Mus musculus Card6 Caspase recruitment domain family, member 6

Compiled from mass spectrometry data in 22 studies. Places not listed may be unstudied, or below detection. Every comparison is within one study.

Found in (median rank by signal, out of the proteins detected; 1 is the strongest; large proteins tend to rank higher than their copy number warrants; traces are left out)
  B cells; no. 2800 of 6800 (2 studies, 2000 to 3600)
  MIN6 cells; no. 3400 of 8300 (1 study)
  kidney tubules; no. 3100 of 6600 (1 study)
  bone marrow neutrophils; no. 2900 of 4200 (1 study)
  CD4+ T cells; no. 4200 of 7200 (2 studies, 3800 to 4600)
  liver; no. 4700 of 7900 (5 studies, 1800 to 6700)
  peritoneal macrophages; no. 4400 of 6800 (1 study)
  brain; no. 5600 of 11000 (1 study)
  ML-1 cells; no. 4900 of 7100 (1 study)
  hippocampus; no. 5400 of 8400 (1 study)
  CD8+ T cells; no. 5200 of 7700 (1 study)

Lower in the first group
  primary B cells from mouse lymph nodes, activated in culture; LPS + IL-4 stimulation vs naive: 12x (n=3)
  primary B cells from mouse lymph nodes; activated vs naive: 9.7x (n=3)
  CD19+ B cells sorted from lymph nodes of adult C57BL/6 mice; LPS and IL-4 (24 h) vs naive: 5.3x (n=3)
  B cells purified from lymph nodes of adult C57BL/6 mice; anti-CD40 (40 h) vs naive: 1.9x (n=3)
  B cells purified from lymph nodes of adult C57BL/6 mice; anti-CD40 + IL-4 (40 h) vs naive: 4x (n=3)
  B cells purified from lymph nodes of adult C57BL/6 mice; anti-IgM (40 h) vs naive: 2.3x (n=3)
  B cells purified from lymph nodes of adult C57BL/6 mice; anti-IgM + anti-CD40 (40 h) vs naive: 3x (n=3); this study has 2 more such comparisons
  primary CD4+ T cells from mice transduced with an empty vector; CD3/CD28 activation for 24 h vs non-stimulated, empty vector: 1.8x (n=4)
  primary CD4+ T cells from mice transduced with an empty vector; CD3/CD28 activation for 48 h vs non-stimulated, empty vector: 2.1x (n=4)
  CD8 T cells from spleen of mice; Ant2 knockout vs wild type: quantified only in Wild type (n=5)
  CD8+ T cells from wild-type mice; CD3/CD28 stimulation for 48 h vs not stimulated, Foxk1 knockout: 2.3x (n=4)
  livers of adult female mice after 24 h fasting; hepatocyte Tsc1 knockout with RagA GTP vs wild type: 1.3x (n=4)

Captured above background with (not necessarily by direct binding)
  streptavidin pull-downs with biotinylated RNA oligonucleotides from lysate of mouse NSC-34 cells; Biotin-pd7SK pull-down vs scrambled Biotin-scr control: quantified only in 7SK pull-down (n=3)
  streptavidin pull-downs of biotinylated proteins from mouse RAW264.7 macrophage cells expressing TurboID; TurboID-TTP pull-down vs TurboID alone, both after LPS for 4 h: 2.4x (n=3)
  streptavidin pull-downs of biotinylated proteins from mouse RAW264.7 macrophage cells expressing TurboID; TurboID-TTP pull-down vs TurboID alone, both after epoxomicin for 4 h: 2.3x (n=3)

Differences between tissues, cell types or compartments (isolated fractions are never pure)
  Mus musculus; kidney vs brain: 3.6x lower (n=2)
  Mus musculus; liver vs brain: 1.9x lower (n=2)